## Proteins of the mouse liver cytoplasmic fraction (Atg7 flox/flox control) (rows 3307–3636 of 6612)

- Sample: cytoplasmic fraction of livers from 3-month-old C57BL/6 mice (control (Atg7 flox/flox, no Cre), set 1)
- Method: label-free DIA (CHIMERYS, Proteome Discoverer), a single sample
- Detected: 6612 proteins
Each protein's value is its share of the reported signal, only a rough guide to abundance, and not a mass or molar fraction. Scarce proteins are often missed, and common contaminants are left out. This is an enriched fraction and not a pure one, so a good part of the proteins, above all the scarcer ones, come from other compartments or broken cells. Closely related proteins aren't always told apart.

Abi1: 6.6 ppm, annotated in: cytoplasm and nucleus; S100a1: 6.6 ppm, annotated in: cytoplasm and sarcoplasmic reticulum; Slc20a2: 6.6 ppm, annotated in: cell membrane and apical cell membrane; Farp1: 6.6 ppm, annotated in: cell membrane and synapse; Bcas3: 6.6 ppm, annotated in: nucleus and cytoplasm; Rbm14: 6.6 ppm, annotated in: nucleus and nucleolus; Rab5if: 6.6 ppm, annotated in: endoplasmic reticulum and mitochondrion; Tbl1x: 6.6 ppm, annotated in: nucleus; Wdr5: 6.6 ppm, annotated in: nucleus; Lamtor3: 6.6 ppm, annotated in: late endosome membrane; Cdh1: 6.6 ppm, annotated in: cell junction and adherens junction.
Stk24: 6.6 ppm, annotated in: cytoplasm and nucleus; Ptpn9: 6.6 ppm, annotated in: cytoplasm; Rab31: 6.6 ppm, annotated in: early endosome and Golgi; Dip2b: 6.5 ppm, annotated in: cell projection and dendrite; Vps18: 6.5 ppm, annotated in: late endosome membrane and lysosome; Ptk2b: 6.5 ppm, annotated in: cytoplasm and perinuclear region; Vmp1: 6.5 ppm, annotated in: endoplasmic reticulum and cell membrane; Vamp2: 6.5 ppm, annotated in: cytoplasmic vesicle and secretory vesicle; Bclaf1: 6.5 ppm, annotated in: cytoplasm and nucleus; Nt5dc3: 6.5 ppm; Serpinb8: 6.5 ppm, annotated in: cytoplasm.
Cavin2: 6.5 ppm, annotated in: cytoplasm and cytosol; Cemip2: 6.5 ppm, annotated in: cell membrane; Rabgef1: 6.5 ppm, annotated in: cytoplasm and early endosome; Anp32e: 6.5 ppm, annotated in: cytoplasm and nucleus; Gsk3b: 6.4 ppm, annotated in: cytoplasm and nucleus; Commd6: 6.4 ppm, annotated in: nucleus and cytoplasm; Bag5: 6.4 ppm; Myo9b: 6.4 ppm, annotated in: cytoplasm and cell cortex; Tbc1d2b: 6.4 ppm, annotated in: early endosome; C8a: 6.4 ppm, annotated in: secreted and target cell membrane; Usp39: 6.4 ppm, annotated in: nucleus.
Timm23: 6.4 ppm, annotated in: mitochondrion; Mtr: 6.4 ppm, annotated in: cytoplasm; Arl2: 6.4 ppm, annotated in: mitochondrion and cytoplasm; Cygb: 6.4 ppm, annotated in: cytoplasm and nucleus; Ubxn6: 6.4 ppm, annotated in: cytoplasm and cytosol; Jchain: 6.4 ppm, annotated in: secreted; C2cd2l: 6.4 ppm, annotated in: endoplasmic reticulum and cell membrane; Seh1l: 6.4 ppm, annotated in: chromosome and centromere; Lgalsl: 6.3 ppm; Rab13: 6.3 ppm, annotated in: cell membrane and cytoplasmic vesicle membrane; Cpne2: 6.3 ppm, annotated in: cytoplasm and nucleus.
Pnkd: 6.3 ppm, annotated in: cell membrane and mitochondrion; Ciao3: 6.3 ppm; Hgfac: 6.3 ppm, annotated in: secreted; Cdc123: 6.3 ppm, annotated in: cytoplasm; Ilf2: 6.3 ppm, annotated in: nucleus and nucleolus; Lsm4: 6.3 ppm, annotated in: nucleus; Ncbp2: 6.3 ppm, annotated in: nucleus and cytoplasm; Rbm8a: 6.3 ppm, annotated in: nucleus and cytoplasm; Dock7: 6.3 ppm, annotated in: cell projection and axon; Otud4: 6.2 ppm, annotated in: cytoplasm and nucleus; Sf3b5: 6.2 ppm, annotated in: nucleus.
Lnpep: 6.2 ppm, annotated in: cell membrane and endomembrane system; Rbpms2: 6.2 ppm, annotated in: cytoplasm and nucleus; Mocs2: 6.2 ppm, annotated in: cytoplasm and cytosol; Bles03: 6.2 ppm; Commd4: 6.2 ppm, annotated in: cytoplasm and nucleus; Ankrd17: 6.2 ppm, annotated in: cytoplasm and nucleus; Tmed1: 6.2 ppm, annotated in: cell membrane and endoplasmic reticulum; Galk2: 6.2 ppm; Znf638: 6.2 ppm, annotated in: nucleus; Stat6: 6.2 ppm, annotated in: cytoplasm and nucleus; Hk2: 6.2 ppm, annotated in: mitochondrion and cytoplasm.
Tmem106b: 6.2 ppm, annotated in: late endosome membrane and lysosome; Scrib: 6.2 ppm, annotated in: cell membrane and cell junction; Ascc1: 6.2 ppm, annotated in: nucleus; Upf2: 6.2 ppm, annotated in: cytoplasm and perinuclear region; Slc25a32: 6.2 ppm, annotated in: mitochondrion; Dnajc1: 6.1 ppm, annotated in: endoplasmic reticulum and nucleus; Tmtc3: 6.1 ppm, annotated in: membrane and endoplasmic reticulum; Ccny: 6.1 ppm, annotated in: cell membrane; Eif2ak2: 6.1 ppm, annotated in: cytoplasm and nucleus; Pofut1: 6.1 ppm, annotated in: endoplasmic reticulum; Rap2c: 6.1 ppm, annotated in: cytoplasm and recycling endosome membrane.
Chm: 6.1 ppm, annotated in: cytoplasm and cytosol; Add3: 6.1 ppm, annotated in: cytoplasm and cytoskeleton; Enoph1: 6.1 ppm, annotated in: cytoplasm and nucleus; Mtres1: 6 ppm, annotated in: mitochondrion; Fnbp1l: 6 ppm, annotated in: cytoplasm and cytoskeleton; Tstd3: 6 ppm; Proz: 6 ppm, annotated in: secreted; Dmac2l: 6 ppm, annotated in: mitochondrion; Tnpo2: 6 ppm, annotated in: cytoplasm and nucleus; Kcnma1: 6 ppm, annotated in: cell membrane; Gatb: 6 ppm, annotated in: mitochondrion.
Svil: 6 ppm, annotated in: cell membrane and cytoplasm; Dync1li2: 6 ppm, annotated in: cytoplasm and cytoskeleton; Mrps6: 6 ppm, annotated in: mitochondrion; Vps33a: 6 ppm, annotated in: cytoplasmic vesicle and late endosome membrane; Acp2: 6 ppm, annotated in: lysosome; Mta2: 6 ppm, annotated in: nucleus; Snu13: 6 ppm, annotated in: nucleus and nucleolus; Dipk2a: 6 ppm, annotated in: Golgi and cytoplasmic vesicle; Sdr42e1: 6 ppm, annotated in: membrane; Tom1l1: 6 ppm, annotated in: Golgi and endosome membrane; Tra2b: 6 ppm, annotated in: nucleus.
Wdr12: 6 ppm, annotated in: nucleus and nucleolus; Tcea3: 6 ppm, annotated in: nucleus; Rras2: 5.9 ppm, annotated in: cell membrane and Golgi; Msr1: 5.9 ppm, annotated in: membrane; Mlkl: 5.9 ppm, annotated in: cytoplasm and cell membrane; Ubxn7: 5.9 ppm, annotated in: nucleus; Vps41: 5.9 ppm, annotated in: endosome membrane and late endosome membrane; Smc1a: 5.9 ppm, annotated in: nucleus and chromosome; Ube2g1: 5.9 ppm; Prpf31: 5.9 ppm, annotated in: nucleus and cajal body; Sh3gl1: 5.9 ppm, annotated in: cytoplasm and early endosome membrane.
Mcmbp: 5.9 ppm, annotated in: nucleus; Wapl: 5.9 ppm, annotated in: nucleus and chromosome; Rarres2: 5.9 ppm, annotated in: secreted; Elovl1: 5.9 ppm, annotated in: endoplasmic reticulum; Elovl6: 5.9 ppm, annotated in: endoplasmic reticulum; Hexim1: 5.9 ppm, annotated in: nucleus and cytoplasm; Csrp3: 5.9 ppm, annotated in: nucleus and cytoplasm; Coro1a: 5.9 ppm, annotated in: cytoplasm and cytoskeleton; Ppp2r5b: 5.9 ppm, annotated in: cytoplasm; Ldlrap1: 5.9 ppm, annotated in: cytoplasm; Syvn1: 5.9 ppm, annotated in: endoplasmic reticulum.
Mprip: 5.9 ppm, annotated in: cytoplasm and cytoskeleton; Rprd1b: 5.9 ppm, annotated in: nucleus; Rac2: 5.8 ppm, annotated in: cytoplasm and membrane; Rint1: 5.8 ppm, annotated in: cytoplasm and endoplasmic reticulum; Dpysl3: 5.8 ppm, annotated in: cytoplasm and cell projection; Kpna2: 5.8 ppm, annotated in: cytoplasm and nucleus; Dhodh: 5.8 ppm, annotated in: mitochondrion; Gba2: 5.8 ppm, annotated in: endoplasmic reticulum and Golgi; Slc16a2: 5.8 ppm, annotated in: cell membrane and apical cell membrane; Xab2: 5.8 ppm, annotated in: nucleus; Lgals3: 5.8 ppm, annotated in: cytoplasm and nucleus.
Isyna1: 5.8 ppm, annotated in: cytoplasm; Mtm1: 5.8 ppm, annotated in: cytoplasm and cell membrane; Ppp1cc: 5.8 ppm, annotated in: cytoplasm and nucleus; Rab35: 5.8 ppm, annotated in: cell membrane and membrane; Dab2: 5.8 ppm, annotated in: cytoplasmic vesicle and clathrin-coated vesicle membrane; Rab24: 5.8 ppm, annotated in: cytoplasm and cytosol; Rbpms: 5.8 ppm, annotated in: nucleus and cytoplasm; Myof: 5.8 ppm, annotated in: cell membrane and nucleus; Snrpc: 5.8 ppm, annotated in: nucleus; Pmvk: 5.8 ppm, annotated in: cytoplasm and cytosol; Stard4: 5.8 ppm.
Cnot9: 5.8 ppm, annotated in: nucleus and cytoplasm; Coa3: 5.8 ppm, annotated in: mitochondrion; Gorasp1: 5.8 ppm, annotated in: Golgi; Mdp1: 5.8 ppm; Rabep2: 5.7 ppm, annotated in: cytoplasm and early endosome; Ckap4: 5.7 ppm, annotated in: endoplasmic reticulum and cell membrane; Synrg: 5.7 ppm, annotated in: cytoplasm and cytosol; Ltf: 5.7 ppm, annotated in: secreted and cytoplasmic granule; Chmp5: 5.7 ppm, annotated in: cytoplasm and cytosol; Yipf4: 5.7 ppm, annotated in: Golgi; Dnaja4: 5.7 ppm, annotated in: membrane.
Tmem53: 5.7 ppm, annotated in: nucleus; Lsm8: 5.7 ppm, annotated in: nucleus; Dpm3: 5.7 ppm, annotated in: endoplasmic reticulum; Amy1: 5.7 ppm, annotated in: secreted; Mrpl20: 5.6 ppm, annotated in: mitochondrion; P01631 (Ig kappa chain V-II region 26-10): 5.6 ppm; Sat2: 5.6 ppm, annotated in: cytoplasm; Hook1: 5.6 ppm, annotated in: cytoplasm and cytoskeleton; Pank1: 5.6 ppm, annotated in: nucleus and nucleolus; Tp53rkb: 5.6 ppm, annotated in: nucleus; Thyn1: 5.6 ppm, annotated in: nucleus.
Rmc1: 5.6 ppm, annotated in: lysosome and late endosome membrane; Vps33b: 5.6 ppm, annotated in: late endosome membrane and lysosome; U2af1: 5.6 ppm, annotated in: nucleus; Mtss1: 5.6 ppm, annotated in: cytoplasm and cytoskeleton; Gosr2: 5.6 ppm, annotated in: Golgi and endoplasmic reticulum; Ddhd2: 5.6 ppm, annotated in: cytoplasm and cytosol; Ipo11: 5.6 ppm, annotated in: cytoplasm and nucleus; Lsm14b: 5.6 ppm, annotated in: cytoplasm and cytoplasmic ribonucleoprotein granule; Pdcl3: 5.5 ppm, annotated in: cytoplasm and perinuclear region; Me2: 5.5 ppm, annotated in: mitochondrion; Pggt1b: 5.5 ppm.
Itga9: 5.5 ppm, annotated in: membrane; Polr1b: 5.5 ppm, annotated in: nucleus and nucleolus; Myo1d: 5.5 ppm, annotated in: cytoplasm and perikaryon; Fto: 5.5 ppm, annotated in: nucleus and cytoplasm; Ank3: 5.5 ppm, annotated in: cytoplasm and cytoskeleton; Smpdl3a: 5.5 ppm, annotated in: secreted; Dis3l: 5.5 ppm, annotated in: cytoplasm; Diaph2: 5.4 ppm; Shfl: 5.4 ppm, annotated in: cytoplasm and nucleus; Mif4gd: 5.4 ppm, annotated in: cytoplasm and nucleus; Vps53: 5.4 ppm, annotated in: Golgi and endosome membrane.
Masp1: 5.4 ppm, annotated in: secreted; Lztfl1: 5.4 ppm, annotated in: cytoplasm; Aqp1: 5.4 ppm, annotated in: cell membrane; Apoc4: 5.4 ppm, annotated in: secreted; Hook2: 5.4 ppm, annotated in: cytoplasm and cytoskeleton; Tgtp1: 5.4 ppm, annotated in: cytoplasm and endoplasmic reticulum; Pf4: 5.4 ppm, annotated in: secreted; Gpr89: 5.4 ppm, annotated in: Golgi; Smad2: 5.3 ppm, annotated in: cytoplasm and nucleus; Stx16: 5.3 ppm, annotated in: Golgi; Epg5: 5.3 ppm, annotated in: cytoplasm and perinuclear region.
Pfdn6: 5.3 ppm; Stard13: 5.3 ppm, annotated in: cytoplasm and membrane; Arl6ip1: 5.3 ppm, annotated in: endomembrane system and endoplasmic reticulum; Drp2: 5.3 ppm, annotated in: postsynaptic density and cell projection; Cybb: 5.3 ppm, annotated in: cell membrane; Dock8: 5.3 ppm, annotated in: cytoplasm and cell membrane; Yipf5: 5.3 ppm, annotated in: Golgi and cytoplasmic vesicle; Poglut3: 5.3 ppm, annotated in: endoplasmic reticulum; Nup155: 5.3 ppm, annotated in: nucleus and nuclear pore complex; Slc30a1: 5.3 ppm, annotated in: cell membrane and basolateral cell membrane; Fgf1: 5.3 ppm, annotated in: secreted and cytoplasm.
Ap4e1: 5.3 ppm, annotated in: Golgi; Mrto4: 5.3 ppm, annotated in: nucleus and nucleolus; Gabarapl2: 5.3 ppm, annotated in: cytoplasmic vesicle and autophagosome; D17h6s53e: 5.3 ppm; Krt19: 5.3 ppm; Prkcd: 5.3 ppm, annotated in: cytoplasm and perinuclear region; Eif4e2: 5.3 ppm, annotated in: cytoplasm and p-body; Trappc2l: 5.3 ppm, annotated in: cytoplasm and perinuclear region; Tmem43: 5.3 ppm, annotated in: endoplasmic reticulum and nucleus; Cfd: 5.3 ppm, annotated in: secreted; Itch: 5.3 ppm, annotated in: cell membrane and cytoplasm.
Fastkd2: 5.3 ppm, annotated in: mitochondrion; Sf3a3: 5.2 ppm, annotated in: nucleus; Itgal: 5.2 ppm, annotated in: cell membrane; Stx18: 5.2 ppm, annotated in: endoplasmic reticulum and Golgi; Ubac2: 5.2 ppm, annotated in: endoplasmic reticulum; Tut4: 5.2 ppm, annotated in: nucleus and cytoplasm; Map7: 5.2 ppm, annotated in: cytoplasm and perinuclear region; Spryd7: 5.2 ppm; Nenf: 5.2 ppm, annotated in: secreted and extracellular space; Pin4: 5.2 ppm, annotated in: nucleus and nucleolus; Akt1: 5.2 ppm, annotated in: cytoplasm and nucleus.
Pisd: 5.2 ppm, annotated in: mitochondrion and cytoplasm; Epb41l1: 5.2 ppm, annotated in: cytoplasm and cytoskeleton; Tlcd1: 5.2 ppm, annotated in: cell membrane; Cwf19l1: 5.2 ppm; Baiap2l1: 5.2 ppm, annotated in: cytoplasm and cytoskeleton; Lipt1: 5.2 ppm, annotated in: mitochondrion; Hax1: 5.2 ppm, annotated in: mitochondrion and endoplasmic reticulum; Xrn1: 5.2 ppm, annotated in: cytoplasm; Map3k20: 5.2 ppm, annotated in: cytoplasm and nucleus; Chac2: 5.2 ppm, annotated in: cytoplasm and cytosol; Nfkb1: 5.2 ppm, annotated in: cytoplasm and nucleus.
Stim2: 5.2 ppm, annotated in: endoplasmic reticulum; Irf2bpl: 5.1 ppm, annotated in: nucleus; Exoc2: 5.1 ppm, annotated in: midbody and midbody ring; Thnsl1: 5.1 ppm; Paox: 5.1 ppm, annotated in: peroxisome and cytoplasm; Gm12250: 5.1 ppm, annotated in: membrane and cytoplasmic vesicle membrane; Apod: 5.1 ppm, annotated in: secreted; Gab1: 5.1 ppm; Ppp2r5c: 5.1 ppm, annotated in: nucleus and chromosome; Ppl: 5.1 ppm, annotated in: cell junction and desmosome; Ttc7a: 5.1 ppm, annotated in: cytoplasm and cell membrane.
Commd8: 5.1 ppm, annotated in: cytoplasm and nucleus; Ccdc6: 5.1 ppm, annotated in: cytoplasm and cytoskeleton; Trip4: 5 ppm, annotated in: nucleus and cytoplasm; Ccz1: 5 ppm, annotated in: lysosome; Psmb9: 5 ppm, annotated in: cytoplasm and nucleus; Kpna1: 5 ppm, annotated in: cytoplasm and nucleus; Rpl22l1: 5 ppm; Pdf: 5 ppm, annotated in: mitochondrion; Cd5l: 5 ppm, annotated in: secreted and cytoplasm; Oxa1l: 5 ppm, annotated in: mitochondrion; Ptp4a1: 5 ppm, annotated in: cell membrane and early endosome.
Yap1: 5 ppm, annotated in: cytoplasm and nucleus; Cdk5: 5 ppm, annotated in: nucleus and cytoplasm; Abhd2: 5 ppm, annotated in: cell membrane and cytoplasmic vesicle; Ybx3: 5 ppm, annotated in: cytoplasm and nucleus; Ppp1r11: 5 ppm; Exoc8: 5 ppm, annotated in: cytoplasm and perinuclear region; Cd300lg: 5 ppm, annotated in: apical cell membrane and basolateral cell membrane; Commd7: 5 ppm, annotated in: cytoplasmic vesicle; Adck1: 5 ppm, annotated in: mitochondrion; Surf1: 4.9 ppm, annotated in: mitochondrion; Pgam5: 4.9 ppm, annotated in: mitochondrion.
Pik3c2a: 4.9 ppm, annotated in: cell membrane and cytoplasmic vesicle; Tk2: 4.9 ppm, annotated in: mitochondrion; Plvap: 4.9 ppm, annotated in: cell membrane and membrane; Psph: 4.9 ppm, annotated in: cytoplasm and cytosol; Tlcd2: 4.9 ppm, annotated in: cell membrane; Znf207: 4.9 ppm, annotated in: nucleus and chromosome; Nudt14: 4.9 ppm, annotated in: cytoplasm; Alg9: 4.9 ppm, annotated in: endoplasmic reticulum; Q9CYI0 (Protein Njmu-R1): 4.9 ppm; Itih3: 4.9 ppm, annotated in: secreted; Bcap29: 4.9 ppm, annotated in: endoplasmic reticulum.
Exosc4: 4.9 ppm, annotated in: cytoplasm and nucleus; Uqcc2: 4.9 ppm, annotated in: mitochondrion; Diablo: 4.9 ppm, annotated in: mitochondrion and cytoplasm; Sik3: 4.9 ppm, annotated in: cytoplasm; Agfg1: 4.9 ppm, annotated in: nucleus and cytoplasmic vesicle; Luc7l3: 4.9 ppm, annotated in: nucleus; Enpp4: 4.9 ppm, annotated in: cell membrane; Fmr1: 4.8 ppm, annotated in: cytoplasm and cytoplasmic ribonucleoprotein granule; Chil3: 4.8 ppm, annotated in: secreted and rough endoplasmic reticulum lumen; Mtpap: 4.8 ppm, annotated in: cytoplasm and mitochondrion; Qrsl1: 4.8 ppm, annotated in: mitochondrion.
Sdr39u1: 4.8 ppm; Gng12: 4.8 ppm, annotated in: cell membrane; Mapkapk2: 4.8 ppm, annotated in: cytoplasm and nucleus; Selenow: 4.8 ppm, annotated in: cytoplasm; Tep1: 4.8 ppm, annotated in: nucleus and chromosome; Dennd1a: 4.8 ppm, annotated in: cytoplasmic vesicle and clathrin-coated vesicle membrane; H2-Ab1: 4.8 ppm, annotated in: membrane; Zfpl1: 4.7 ppm, annotated in: Golgi; Nagpa: 4.7 ppm, annotated in: Golgi; Fbl: 4.7 ppm, annotated in: nucleus and nucleolus; Ctso: 4.7 ppm, annotated in: lysosome.
Samd9l: 4.7 ppm, annotated in: early endosome and mitochondrion; Ctps1: 4.7 ppm, annotated in: cytoplasm and cytosol; Serpina10: 4.7 ppm, annotated in: secreted; Sirt4: 4.7 ppm, annotated in: mitochondrion; Ormdl2: 4.7 ppm, annotated in: endoplasmic reticulum; Mical2: 4.7 ppm, annotated in: cytoplasm and nucleus; Hikeshi: 4.7 ppm, annotated in: cytoplasm and cytosol; F7: 4.7 ppm, annotated in: secreted; Clec2d: 4.7 ppm, annotated in: cell membrane; Oard1: 4.7 ppm, annotated in: nucleus and nucleoplasm; Csrp1: 4.7 ppm, annotated in: nucleus.
Micos13: 4.7 ppm, annotated in: mitochondrion; St6gal1: 4.7 ppm, annotated in: Golgi and secreted; Gabarapl1: 4.7 ppm, annotated in: cytoplasmic vesicle and autophagosome; Lsg1: 4.7 ppm, annotated in: cytoplasm and endoplasmic reticulum; Myh1: 4.6 ppm, annotated in: cytoplasm and myofibril; Sptlc2: 4.6 ppm, annotated in: endoplasmic reticulum; Hdgfl2: 4.6 ppm, annotated in: cytoplasm and nucleus; Elp4: 4.6 ppm, annotated in: cytoplasm and nucleus; Keap1: 4.6 ppm, annotated in: cytoplasm and nucleus; Ghdc: 4.6 ppm, annotated in: endoplasmic reticulum and nucleus; Aqp11: 4.6 ppm, annotated in: endoplasmic reticulum and cytoplasmic vesicle membrane.